UTP3 (Something about silencing protein 10), Homo sapiens [Q9NQZ2] (entries 1 to 295 of 590)

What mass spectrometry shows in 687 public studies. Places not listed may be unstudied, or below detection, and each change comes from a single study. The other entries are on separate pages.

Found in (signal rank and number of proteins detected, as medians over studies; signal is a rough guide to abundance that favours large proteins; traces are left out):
• CD8+ CAR-T cells — rank 500 of 6400 (1 study)
• Flp-In T-REx 293 cells — rank 620 of 8300 (1 study)
• CHP-212 cells — rank 340 of 1900 (1 study)
• TIG-3 cells — rank 930 of 6700 (1 study)
• VL-17A cells — rank 1100 of 6100 (1 study)
• PEO1 cells — rank 1100 of 6300 (1 study)
• 2-cell embryo — rank 1200 of 6100 (1 study)
• germinal vesicle oocytes — rank 1200 of 6000 (1 study)
• HMC3 cells — rank 1500 of 8100 (2 studies, 700 to 2200)
• Flp-In 293 cells — rank 1500 of 7700 (1 study)
• blastocyst — rank 1300 of 5800 (1 study)
• KYSE-270 cells — rank 1500 of 8300 (1 study)
• cultured cancer cells — rank 1700 of 8300 (1 study)
• OV231 cells — rank 1600 of 7200 (1 study)
• OCI cells — rank 1000 of 2900 (1 study)
• A375R cells — rank 1400 of 5600 (1 study)
• SK-MEL-147 cells — rank 1700 of 8000 (1 study)
• trophectoderm-like cells — rank 1800 of 8600 (1 study)
• breast cell lines — rank 940 of 2300 (1 study)
• colon cancer cells — rank 1500 of 6100 (1 study)
• imBMEP-A cells — rank 1200 of 3500 (1 study)
• HEK293T cells (Homo sapiens with Human immunodeficiency virus 2) — rank 590 of 890 (1 study)
• pluripotent stem cells — rank 1500 of 5600 (1 study)
• HSC-6 cells — rank 1100 of 3200 (1 study)
• BLM cells — rank 1800 of 7700 (1 study)
• A431 cells — rank 1900 of 7900 (3 studies, 1400 to 2000)
• MD55A3 cells — rank 1900 of 7700 (1 study)
• OMM2.3 cells — rank 1200 of 3300 (1 study)
• Huh7 cells (Homo sapiens with MERS coronavirus) — rank 1800 of 6900 (1 study)
• EBC-1 cells — rank 1800 of 7100 (1 study)
• DAOY cells — rank 1800 of 7000 (1 study)
• pancreatic cancer cells — rank 1700 of 6300 (3 studies, 1600 to 2900)
• lymphoblastoid cells — rank 1100 of 2700 (1 study)
• SU.86.86 cells — rank 2000 of 7900 (1 study)
• MEL202 R625G-DEG cells — rank 2000 of 7900 (1 study)
• MEG-01 cells — rank 2000 of 7300 (2 studies, 1600 to 2300)
• KM12 cells — rank 1700 of 5500 (2 studies, 1300 to 2100)
• HD-MB03 cells — rank 1500 of 4300 (2 studies, 1300 to 1800)
• AMO-1 cells — rank 1500 of 3900 (2 studies, 1000 to 1900)
• U2OS cells — rank 1800 of 5900 (14 studies, middle half 1500 to 2300)
• OVCAR-3 cells — rank 2200 of 8700 (2 studies, 2100 to 2300)
• Kasumi-1 cells — rank 1600 of 4500 (2 studies, 740 to 2400)
• prostate cancer cells — rank 2000 of 7100 (3 studies, 1100 to 2600)
• BE(2)-C cells — rank 2100 of 7400 (1 study)
• MelJuSo cells — rank 1700 of 5000 (2 studies, 1600 to 1800)
• HepAD38 cells — rank 1600 of 4400 (1 study)
• A549 cells (Homo sapiens with Human adenovirus C serotype 5) — rank 1800 of 5600 (1 study)
• Jurkat cells — rank 2000 of 6500 (13 studies, middle half 1700 to 3200)
• neural stem cells — rank 2200 of 8400 (2 studies, 1700 to 2800)
• NCI-H1975 cells — rank 2200 of 7900 (1 study)
• A549 cells (Homo sapiens with Influenza A virus) — rank 2100 of 7100 (4 studies, 2000 to 3500)
• KM12SM cells — rank 2000 of 6700 (1 study)
• MFM223 and MDA-MB-231 cells — rank 2100 of 6900 (1 study)
• mobilized peripheral blood CD34+ cells — rank 2300 of 8300 (1 study)
• NCI-H929 cells — rank 2300 of 8500 (1 study)
• colon organoids — rank 2200 of 7500 (1 study)
• Merkel cell carcinoma xenograft tumor (Homo sapiens with Mus musculus) — rank 2600 of 11000 (1 study)
• SW480 cells — rank 2200 of 7400 (6 studies, 1500 to 3800)
• KM12C cells — rank 2100 of 6800 (1 study)
• ERα-CALUX cells — rank 1800 of 4700 (1 study)
• SW620 cells — rank 2100 of 6500 (5 studies, 1300 to 2600)
• HepG2 cells — rank 2100 of 6700 (17 studies, middle half 1700 to 2600)
• KCNR cells — rank 2400 of 8700 (1 study)
• HCT116 cells — rank 1900 of 5600 (30 studies, middle half 1600 to 2400)
• RCC4 cells — rank 2100 of 6300 (1 study)
• induced pluripotent stem cells — rank 2200 of 7300 (17 studies, middle half 1800 to 2800)
• LNCaP cells — rank 2100 of 6400 (4 studies, 2000 to 4200)
• SK-MEL-2 cells — rank 2100 of 6600 (1 study)
• 143B cells — rank 1800 of 4500 (1 study)
• LNCaP AI cells — rank 2200 of 6700 (1 study)
• LP-1 cells — rank 2400 of 8100 (1 study)
• LPS141 cells — rank 2200 of 6600 (1 study)
• RMG-1 cells — rank 1300 of 2500 (1 study)
• CHME3 cells — rank 1600 of 3800 (1 study)
• Ewing sarcoma xenograft tumors (Homo sapiens with Mus musculus) — rank 2000 of 5600 (1 study)
• EGI-1 cells — rank 2000 of 5800 (1 study)
• Huh7 cells — rank 2300 of 7400 (9 studies, middle half 1800 to 2800)
• PSN1 cells — rank 2500 of 8900 (1 study)
• HEK293 cells — rank 2200 of 6800 (35 studies, middle half 1900 to 2700)
• Hep3B2.1-7 cells — rank 2200 of 6600 (1 study)
• CD4+ T cells — rank 2400 of 7700 (2 studies, 800 to 3900)
• T-REx-293 cells — rank 2500 of 8900 (1 study)
• lymphoma cell lines — rank 2600 of 9100 (1 study)
• H460 cells — rank 1900 of 4800 (2 studies, 1800 to 1900)
• OPM-2 cells — rank 2500 of 8100 (1 study)
• SCC-25 cells — rank 1600 of 3300 (1 study)
• SeAx cells — rank 1600 of 3500 (1 study)
• SF188 cells — rank 1400 of 2800 (1 study)
• A2780 cells — rank 2300 of 7300 (3 studies, 1800 to 4200)
• thymus — rank 1500 of 3100 (1 study)
• leukemic stem/progenitor cells — rank 2400 of 7800 (1 study)
• HAP1 cells — rank 2300 of 7100 (11 studies, middle half 1700 to 2800)
• H1688 cells — rank 1300 of 2200 (1 study)
• SIG-M5 cells — rank 2100 of 5800 (1 study)
• iPS cells — rank 1700 of 3800 (4 studies, 1500 to 2900)
• HBLAK cells — rank 1400 of 2400 (1 study)
• HaCaT cells (Homo sapiens with Human alphaherpesvirus 1) — rank 2200 of 5800 (1 study)
• SW1710 cells — rank 1400 of 2500 (1 study)
• LUHMES cells — rank 2000 of 4700 (2 studies, 1900 to 2100)
• giant cell tumor of bone cells — rank 2400 of 7000 (1 study)
• cholangiocytes — rank 2500 of 7500 (1 study)
• HEL92.1.7 cells — rank 2200 of 5800 (1 study)
• RC-K8 cells — rank 2600 of 7800 (1 study)
• gastric cancer cell lines — rank 2500 of 7500 (1 study)
• K562 cells — rank 2300 of 6200 (19 studies, middle half 2000 to 2700)
• NCI-H23 cells — rank 2300 of 6100 (2 studies, 2100 to 2500)
• acute myeloid leukemia cells — rank 1900 of 4300 (1 study)
• VCaP cells — rank 2500 of 7100 (1 study)
• HaCaT cells — rank 2700 of 8400 (3 studies, 2100 to 3100)
• neuroblastoma cells — rank 1800 of 3800 (1 study)
• CD34+ hematopoietic stem/progenitor cells — rank 2500 of 7000 (1 study)
• OE33 cells — rank 2200 of 5500 (1 study)
• 1BR3-hTERT cells — rank 2600 of 7400 (1 study)
• SK-BR-3 cells — rank 2300 of 5600 (3 studies, 1600 to 3200)
• HT-1080 cells — rank 2100 of 5000 (5 studies, 2100 to 3900)
• HEK293T cells — rank 2400 of 6300 (28 studies, middle half 2000 to 3200)
• KG-1a cells — rank 2300 of 6000 (1 study)
• Panc-1 cells — rank 2500 of 6600 (5 studies, 2100 to 3700)
• liver sinusoidal endothelial cells — rank 2500 of 6800 (1 study)
• SH-SY5Y cells — rank 2700 of 8000 (10 studies, middle half 2500 to 3200)
• osteosarcoma cells — rank 2600 of 7100 (1 study)
• AML cells — rank 2400 of 6000 (3 studies, 2300 to 3500)
• SNU-423 cells — rank 2500 of 6600 (1 study)
• MAST109 cells — rank 2900 of 8700 (1 study)
• U937 cells — rank 2200 of 5400 (6 studies, 1900 to 3100)
• OCI-AML3 cells — rank 2000 of 4300 (3 studies, 2000 to 3100)
• cultured breast cell line — rank 2600 of 6900 (1 study)
• PLB-985 cells — rank 2400 of 5900 (1 study)
• A549-ACE2 cells — rank 2300 of 5700 (3 studies, 2200 to 2900)
• low-grade serous ovarian cancer cells — rank 1800 of 3400 (1 study)
• Huh7 cells (Homo sapiens with SARS coronavirus) — rank 2500 of 6500 (1 study)
• embryonic stem cells — rank 2600 of 7100 (6 studies, 1200 to 4300)
• MCF10A cells — rank 2700 of 7200 (5 studies, 1600 to 3600)
• A375 cells — rank 2500 of 6000 (12 studies, middle half 1600 to 2800)
• LS174T cells — rank 2200 of 4700 (2 studies, 2100 to 2200)
• bone marrow mesenchymal stem cells — rank 2700 of 7100 (1 study)
• KBM-7 cells — rank 2800 of 7500 (1 study)
• hematopoietic stem cells — rank 1900 of 3500 (1 study)
• NCI-H2030 cells — rank 2400 of 5600 (2 studies, 2100 to 2700)
• neural progenitor cells — rank 2700 of 7300 (3 studies, 2200 to 3400)
• A549-ACE2 cells (Homo sapiens with Severe acute respiratory syndrome coronavirus 2) — rank 2400 of 5700 (3 studies, 2200 to 3000)
• A549 cells — rank 2600 of 6500 (22 studies, middle half 2300 to 3000)
• MCF-7 cells — rank 2600 of 6700 (16 studies, middle half 2200 to 2900)
• SK-N-BE(2) cells (Homo sapiens with Human alphaherpesvirus 3) — rank 2400 of 5600 (1 study)
• OCI-AML5 cells — rank 2500 of 5900 (1 study)
• RD cells (Homo sapiens with Enterovirus A71) — rank 1700 of 2600 (1 study)
• Calu-3 cells — rank 2800 of 7400 (2 studies, 2600 to 3000)
• Hs 578T cells — rank 2400 of 5600 (2 studies, 1900 to 3000)
• THP-1 cells — rank 2500 of 6100 (9 studies, middle half 2000 to 3000)
• RKO cells — rank 2500 of 5900 (7 studies, 1800 to 3300)
• ES-2 cells — rank 2300 of 4800 (1 study)
• JJN-3 cells — rank 3000 of 8400 (1 study)
• GP2d cells — rank 2600 of 6200 (1 study)
• MOLM-13 cells — rank 2900 of 7600 (2 studies, 2800 to 3000)
• RD cells — rank 2900 of 7700 (2 studies, 2600 to 3200)
• DLD-1 cells — rank 2100 of 4200 (8 studies, middle half 1900 to 2500)
• SK-N-BE(2) cells — rank 2700 of 6600 (2 studies, 2400 to 2900)
• QBI-293 cells — rank 2800 of 7000 (1 study)
• U-87 MG cells — rank 2900 of 7400 (3 studies, 1200 to 3600)
• T cells — rank 2200 of 4600 (4 studies, 1200 to 3200)
• iPSC-derived cardiac cells — rank 2800 of 6800 (1 study)
• PC-3 cells — rank 2800 of 7200 (6 studies, 1800 to 4100)
• T-ALL cells — rank 2900 of 7500 (1 study)
• OVSAHO cells — rank 2400 of 5000 (1 study)
• TT cells — rank 3000 of 8100 (1 study)
• epidermis — rank 1700 of 2600 (1 study)
• embryoid bodies — rank 3300 of 9500 (1 study)
• 293T cells — rank 2500 of 5400 (2 studies, 2000 to 3000)
• MRC-5 cells — rank 2300 of 4700 (2 studies, 1600 to 3100)
• proximal tubular epithelial cells — rank 2700 of 6400 (1 study)
• MV4-11 cells — rank 2900 of 7000 (4 studies, 2600 to 3100)
• NALM-6 cells — rank 3100 of 8100 (1 study)
• SD-1 cells — rank 2600 of 5700 (1 study)
• hTERT RPE-1 cells — rank 2900 of 7100 (3 studies, 2400 to 3500)
• EA.hy926 cells — rank 3100 of 7900 (2 studies, 1900 to 4200)
• NIH:OVCAR-3 cells — rank 2400 of 4900 (1 study)
• ChiPS4 cells — rank 2200 of 3900 (1 study)
• MIA PaCa-2 cells — rank 2700 of 6100 (8 studies, middle half 2100 to 2900)
• JeKo-1 cells — rank 2600 of 5500 (1 study)
• skin — rank 2500 of 5200 (1 study)
• epidermis of skin equivalent — rank 2100 of 3700 (1 study)
• Burkitt lymphoma tumor — rank 2400 of 4900 (1 study)
• IGROV1 cells — rank 2500 of 5200 (1 study)
• 293T cells (Homo sapiens with Severe acute respiratory syndrome coronavirus 2) — rank 3000 of 7600 (1 study)
• ME-1 cells — rank 2700 of 5800 (1 study)
• HMy2.C1R cells — rank 3100 of 7700 (1 study)
• cancer cell lines — rank 2900 of 6900 (2 studies, 2000 to 3900)
• A549 cells (Homo sapiens with Severe acute respiratory syndrome coronavirus 2) — rank 2700 of 6000 (2 studies, 1800 to 3600)
• MRC-5 cells (Homo sapiens with Simian adenovirus Y25 with Severe acute respiratory syndrome coronavirus 2) — rank 2700 of 5900 (1 study)
• Ishikawa cells — rank 2900 of 6800 (1 study)
• HEK293T cells (Homo sapiens with Severe acute respiratory syndrome coronavirus 2) — rank 2600 of 5200 (1 study)
• coronary artery endothelial cells — rank 2400 of 4800 (1 study)
• prostate tumor orthograft (Homo sapiens with Mus musculus) — rank 2000 of 3100 (1 study)
• Mast97 cells — rank 3300 of 8700 (1 study)
• OV81.2 cells — rank 3000 of 7200 (1 study)
• PL-21 cells — rank 2700 of 5700 (1 study)
• DU145 cells — rank 2800 of 6200 (2 studies, 2200 to 3400)
• HT-29 cells — rank 3000 of 7100 (6 studies, 1900 to 4400)
• lentoid bodies — rank 3300 of 8700 (1 study)
• MDA-MB-231 cells — rank 2700 of 5800 (20 studies, middle half 2500 to 3400)
• CuFi-5 cells — rank 2200 of 3700 (1 study)
• OCI-AML2 cells — rank 2600 of 5200 (2 studies, 2300 to 2900)
• UT-7 cells — rank 2800 of 5900 (1 study)
• NCI-H660 cells — rank 3500 of 9500 (1 study)
• RH36 cells — rank 2400 of 4300 (1 study)
• EOL-1 cells — rank 2800 of 5900 (1 study)
• NCI-H1568 cells — rank 3100 of 7200 (1 study)
• RPMI-8226 cells — rank 2800 of 6200 (2 studies, 2600 to 3100)
• HUVEC-CS cells — rank 2800 of 5900 (1 study)
• SK-N-BE(2)-C cells — rank 2500 of 4700 (1 study)
• SK-MEL-28 cells — rank 3000 of 7000 (2 studies, 2200 to 3900)
• ovarian clear cell carcinoma cells — rank 2900 of 6100 (1 study)
• SW480 and SW620 cells — rank 2200 of 3700 (1 study)
• OVCAR-8 cells — rank 2900 of 6300 (2 studies, 2500 to 3300)
• SW48 cells — rank 2100 of 3400 (1 study)
• intestinal epithelial cell monolayers — rank 2700 of 5500 (1 study)
• liver — rank 2800 of 6000 (3 studies, 2800 to 5400)
• Huh7 cells (Homo sapiens with Severe acute respiratory syndrome coronavirus 2) — rank 2800 of 5900 (2 studies)
• TEX cells — rank 3000 of 6800 (1 study)
• H1299 cells — rank 2800 of 5900 (2 studies, 2800 to 2900)
• Ramos cells — rank 2500 of 4500 (3 studies, 2300 to 2900)
• SNU-C5 cells (Homo sapiens with Escherichia coli) — rank 3500 of 9100 (1 study)
• colorectal cancer organoids — rank 3000 of 6300 (2 studies, 1900 to 4000)
• mesenchymal stem cells — rank 3100 of 6900 (2 studies, 2500 to 3700)
• MM6 cells — rank 2900 of 5900 (1 study)
• SKM-1 cells — rank 2900 of 6000 (1 study)
• naive pluripotent stem cells — rank 2400 of 4300 (1 study)
• enteroids — rank 3000 of 6300 (1 study)
• NB4 cells — rank 2600 of 4900 (2 studies, 2500 to 2700)
• kidney tubular epithelial cells — rank 3600 of 9200 (1 study)
• THP-1 cells (Homo sapiens with Semliki Forest virus) — rank 2600 of 4900 (1 study)
• SNU-C5 cells — rank 3400 of 8000 (1 study)
• HEL cells — rank 2800 of 5500 (1 study)
• 1321N1 cells — rank 3900 of 11000 (1 study)
• BT-20 cells — rank 3400 of 8100 (1 study)
• BT-549 cells — rank 3200 of 7000 (3 studies, 3000 to 4500)
• OMM2.5 cells — rank 2200 of 3400 (1 study)
• peripheral blood AML blasts — rank 2800 of 5500 (1 study)
• peripheral blood leukemia cells — rank 2900 of 5600 (3 studies, 2600 to 3100)
• N/TERT-1 keratinocytes — rank 3200 of 6900 (1 study)
• iPSC-derived cardioids — rank 2600 of 4600 (1 study)
• BeWo b30 cells — rank 2200 of 3400 (1 study)
• KM12L4a cells — rank 2900 of 5600 (1 study)
• HFF-1 cells — rank 3300 of 7200 (2 studies, 2800 to 3700)
• NBL-S cells — rank 2400 of 3900 (1 study)
• fibroblasts (Homo sapiens with Human betaherpesvirus 5) — rank 3200 of 6900 (1 study)
• 22Rv1 cells — rank 2800 of 5200 (7 studies, 1100 to 4000)
• iPSC-derived cardiomyocyte differentiation culture — rank 2500 of 4400 (1 study)
• A549-ACE2 cells (Homo sapiens with Severe acute respiratory syndrome-related coronavirus) — rank 2900 of 5700 (1 study)
• LS1034 cells — rank 3400 of 7900 (1 study)
• KG-1 cells — rank 3000 of 6000 (1 study)
• granulosa cells — rank 2600 of 4600 (1 study)
• HFF-1 cells (Homo sapiens with Human betaherpesvirus 5) — rank 2800 of 5100 (1 study)
• metastatic pancreatic ductal adenocarcinoma tumor — rank 3200 of 7000 (1 study)
• A431/CCKBR cells — rank 2300 of 3500 (1 study)
• MOLT-4 cells — rank 2900 of 5600 (2 studies, 2700 to 3100)
• pancreas — rank 3100 of 6200 (1 study)
• MM.1S cells — rank 2900 of 5600 (8 studies, middle half 2500 to 3200)
• NT2-D1 cells — rank 2700 of 4800 (1 study)
• SK-N-SH cells (Homo sapiens with Severe acute respiratory syndrome coronavirus 2) — rank 2700 of 4600 (1 study)
• HEK293 Flp-In cells — rank 3600 of 8400 (1 study)
• low-grade serous ovarian carcinoma cell lines — rank 2900 of 5500 (1 study)
• stem cell-derived cerebral organoids — rank 2900 of 5600 (1 study)
• BT-474 cells — rank 3400 of 7300 (2 studies, 3200 to 3600)
• Mono-Mac-6 cells — rank 3100 of 6000 (1 study)
• A549 cells (Homo sapiens with Simian adenovirus Y25 with Severe acute respiratory syndrome coronavirus 2) — rank 3200 of 6400 (1 study)
• Calu-3 cells (Homo sapiens with Severe acute respiratory syndrome coronavirus 2) — rank 3400 of 7400 (3 studies, 2700 to 3700)
• trophoblast stem cells — rank 2900 of 5200 (2 studies, 2500 to 3200)
• ARPE-19 cells — rank 3600 of 8300 (1 study)
• Expi293F cells — rank 2300 of 3400 (1 study)
• SUM159PT cells — rank 3100 of 6000 (4 studies, 2600 to 3600)
• Caco-2 cells (Homo sapiens with Severe acute respiratory syndrome coronavirus 2) — rank 2800 of 4900 (3 studies, 2400 to 3500)
• Huh7 xenograft tumor (Homo sapiens with Mus musculus) — rank 2600 of 4400 (1 study)
• CaOV3 cells — rank 2800 of 5000 (1 study)
• NLF cells — rank 2400 of 3600 (1 study)
• GAMG cells — rank 3300 of 7000 (2 studies, 3100 to 3600)
• SK-HEP-1 cells — rank 2400 of 3600 (1 study)
• neurons — rank 3000 of 5800 (1 study)
• KGN cells — rank 2400 of 3500 (1 study)
• SKOV3-IP1 cells — rank 3200 of 6300 (1 study)
• SaOS-2 cells — rank 3400 of 7000 (1 study)
• luminal progenitor cells — rank 3100 of 5800 (1 study)
• PNT1A cells — rank 2900 of 5300 (1 study)
• iPSC-derived endothelial cells — rank 3300 of 6700 (1 study)
• OKF6/TERT1 cells — rank 2600 of 4100 (1 study)
• colorectal tumor — rank 3300 of 6600 (2 studies, 2200 to 4400)
• HUVEC — rank 3500 of 7500 (4 studies, 2800 to 4400)
• double-positive cells — rank 3100 of 5800 (1 study)
• AGS cells — rank 3000 of 5300 (3 studies, 2800 to 3500)
• SET-2 cells — rank 3100 of 5900 (1 study)
• HK-2 cells — rank 2800 of 4600 (2 studies, 2600 to 3000)
• breast tumor — rank 2800 of 4700 (2 studies, 2400 to 3300)
• HPNE cells — rank 2900 of 4900 (1 study)
• HPAC cells — rank 3200 of 6100 (1 study)
• T2 cells — rank 2800 of 4700 (1 study)